== PF3D7_1225200 (SANT-domain protein)-GFP interaction partners in Plasmodium falciparum blood-stage nuclear extract ==

PF3D7_1225200 is a SANT-domain protein, a domain often found in chromatin-remodelling and histone-modifying complexes. It was endogenously GFP-tagged in P. falciparum 3D7 and pulled down on GFP-trap beads from native nuclear extract of mixed-stage asexual blood-stage parasites. Control pull-downs used GFP-trap beads on extract without a GFP-tagged protein.

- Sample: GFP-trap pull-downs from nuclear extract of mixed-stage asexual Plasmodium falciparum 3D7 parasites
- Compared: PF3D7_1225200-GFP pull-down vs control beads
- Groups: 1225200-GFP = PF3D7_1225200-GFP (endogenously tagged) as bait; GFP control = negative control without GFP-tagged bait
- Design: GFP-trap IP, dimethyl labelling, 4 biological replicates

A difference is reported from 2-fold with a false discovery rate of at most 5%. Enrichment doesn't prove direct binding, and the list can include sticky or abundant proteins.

Of 229 proteins compared, 68 were enriched.

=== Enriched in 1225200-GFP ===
- PF3D7_1007700 AP2 domain transcription factor AP2-I	47x, 4/4 agree, q=0.0004
- PF3D7_1225200 SANT domain-containing protein	34x, 4/4 agree, q=0.0008
- PF3D7_1205800 High mobility group protein B3, putative	31x, 4/4 agree, q=0.004
- ACT2 Actin-2	27x, 4/4 agree, q=0.003
- PF3D7_1023900 Chromodomain-helicase-DNA-binding protein 1 homolog, putative	27x, 4/4 agree, q=0.0008
- PF3D7_0306100 Uncharacterized protein	23x, 4/4 agree, q=0.002
- PF3D7_1329600 Uncharacterized protein	19x, 4/4 agree, q=0.0008
- PF3D7_0611400 SWIB/MDM2 domain-containing protein	18x, 4/4 agree, q=0.002
- PF3D7_1475600 Bromodomain protein, putative	17x, 4/4 agree, q=0.002
- PF3D7_1128000	15x, 4/4 agree, q=0.0008
- PF3D7_0817300 Asparagine-rich antigen	9.9x, 4/4 agree, q=0.005
- PF3D7_0919000 Nucleosome assembly protein	9.7x, 4/4 agree, q=0.002
- PF3D7_1212900 Bromodomain protein 2, putative	9.4x, 4/4 agree, q=0.001
- PF3D7_0505200 Actin-like protein, putative	9.3x, 4/4 agree, q=0.002
- PF3D7_1014600 Transcriptional coactivator ADA2	8.3x, 4/4 agree, q=0.002
- PF3D7_0212100 Transcription factor with AP2 domain(S)	8x, 4/4 agree, q=0.002
- PF3D7_1464000 YL1 nuclear protein, putative	7.9x, 3/3 agree, q=0.01
- PF3D7_1362200 RuvB-like helicase	7.7x, 4/4 agree, q=0.005
- PF3D7_0823300 histone acetyltransferase	7.5x, 4/4 agree, q=0.002
- PF3D7_1248700 Uncharacterized protein	7.1x, 4/4 agree, q=0.002
- PF08_0048 Probable ATP-dependent helicase PF08_0048	6.7x, 4/4 agree, q=0.02
- PF3D7_0603600	6.6x, 3/3 agree, q=0.008
- PF3D7_1033700 Bromodomain protein 1	6.3x, 4/4 agree, q=0.005
- PF3D7_0812500 peptidylprolyl isomerase	6.2x, 2/2 agree, q=0.02
- PF3D7_1211400 Heat shock protein DNAJ homologue Pfj4	5.9x, 4/4 agree, q=0.004
- PF3D7_1124300 Uncharacterized protein	5.9x, 3/3 agree, q=0.007
- PF3D7_0604100 AP2 domain transcription factor	5.6x, 2/2 agree, q=0.02
- PF3D7_0514900 Uncharacterized protein	5.6x, 2/2 agree, q=0.04
- PF3D7_1106000 RuvB-like helicase	5.1x, 4/4 agree, q=0.004
- PF3D7_1449500 AP2 domain transcription factor AP2-O5, putative	4.8x, 4/4 agree, q=0.005
- PF3D7_0719300 Actin-related protein, putative	4.8x, 4/4 agree, q=0.01
- 14-3-3I 14-3-3 protein I	4.7x, 4/4 agree, q=0.03
- PF3D7_1104200 Chromatin remodeling protein	4.6x, 4/4 agree, q=0.003
- PF3D7_1466200 Early gametocyte enriched phosphoprotein EGXP	4.6x, 3/3 agree, q=0.009
- PF14_0175 Protein PF3D7_1417600	4.5x, 3/3 agree, q=0.01
- PF3D7_1433400 Zinc finger protein, putative	4.3x, 4/4 agree, q=0.03
- PF3D7_1019700 Uncharacterized protein	4.3x, 4/4 agree, q=0.02
- PF3D7_1008100 Zinc finger protein, putative	4.3x, 4/4 agree, q=0.006
- PF3D7_1472200 histone deacetylase	4.2x, 3/3 agree, q=0.01
- PF3D7_1451200 Uncharacterized protein	4.2x, 3/3 agree, q=0.02
- ACT1 Actin-1	4.1x, 4/4 agree, q=0.005
- PF3D7_1309100 60S ribosomal protein L24, putative	3.9x, 4/4 agree, q=0.004
- PF3D7_0412000 LITAF-like zinc finger protein, putative	3.6x, 3/3 agree, q=0.02
- PF3D7_0703500 Erythrocyte membrane-associated antigen	3.4x, 4/4 agree, q=0.005
- PF3D7_1473700 Nucleoporin NUP116/NSP116, putative	3.4x, 3/3 agree, q=0.02
- PF3D7_1465900 40S ribosomal protein S3	3.4x, 4/4 agree, q=0.007
- P11144 Heat shock 70 kDa protein	3.3x, 4/4 agree, q=0.009
- PF3D7_1118600 Histone acetyltransferase	3.2x, 2/2 agree, q=0.04
- PF3D7_0618300 60S ribosomal protein L27a, putative	3.1x, 4/4 agree, q=0.05
- PF3D7_1366300 Uncharacterized protein	2.9x, 2/2 agree, q=0.04
- PF3D7_0604500 GYF domain-containing protein	2.8x, 4/4 agree, q=0.02
- PF3D7_1317800 40S ribosomal protein S19	2.7x, 3/3 agree, q=0.02
- PF3D7_0812400 Importin subunit alpha	2.7x, 2/2 agree, q=0.05
- PF3D7_1437900 HSP40, subfamily A	2.7x, 2/2 agree, q=0.04
- PF3D7_1239200 AP2 domain transcription factor, putative	2.6x, 3/3 agree, q=0.02
- PF3D7_0516200 40S ribosomal protein S11	2.6x, 4/4 agree, q=0.01
- PF3D7_1466400 AP2 domain transcription factor AP2-EXP	2.6x, 4/4 agree, q=0.03
- BIP Endoplasmic reticulum chaperone BIP	2.6x, 4/4 agree, q=0.02
- PF3D7_0219600 Replication factor C subunit 1	2.6x, 4/4 agree, q=0.02
- PF3D7_1415400 Btz domain-containing protein	2.5x, 4/4 agree, q=0.02
- PF3D7_1124900 60S ribosomal protein L35, putative	2.3x, 4/4 agree, q=0.04
- PF3D7_1414300 60S ribosomal protein L10, putative	2.3x, 4/4 agree, q=0.03
- PF3D7_1242700 40S ribosomal protein S17, putative	2.2x, 4/4 agree, q=0.02
- PF3D7_1252100 Rhoptry neck protein 3	2.2x, 3/3 agree, q=0.03
- PF3D7_1468100 Kelch domain-containing protein, putative	2.2x, 4/4 agree, q=0.02
- PF3D7_1130100 60S ribosomal protein L38	2.2x, 4/4 agree, q=0.02
- PF3D7_1331800 60S ribosomal protein L23, putative	2.1x, 4/4 agree, q=0.02
- PF3D7_1036900 Uncharacterized protein	2x, 4/4 agree, q=0.02

AP2-I is the top partner, joined by HMGB3, CHD1, actin-2, a SWIB/MDM2-domain protein, bromodomain protein PF3D7_1475600 and the uncharacterised PF3D7_0306100, PF3D7_1329600 and PF3D7_1128000. This is a bromodomain-containing chromatin module. GCN5 and ADA2 are also enriched, at lower levels. The four replicates are two independent nuclear extracts, each measured as a forward and a label-swapped reverse pull-down.